== Rattus norvegicus Tbc1d14 TBC1 domain family member 14 [Q5CD77] ==

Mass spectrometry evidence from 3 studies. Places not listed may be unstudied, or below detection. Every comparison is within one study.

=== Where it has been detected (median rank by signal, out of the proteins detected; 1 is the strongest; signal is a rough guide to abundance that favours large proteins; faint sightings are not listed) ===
• atrial cardiomyocytes	rank 2700 of 4400 (1 study)
• NR8383 cells	rank 3300 of 6000 (1 study)
• INS-1E cells	rank 6800 of 10000 (1 study)

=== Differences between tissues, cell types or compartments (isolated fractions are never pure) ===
• Rattus norvegicus INS-1E cells | cytoplasm vs total lysate | 2.5x higher (n=3)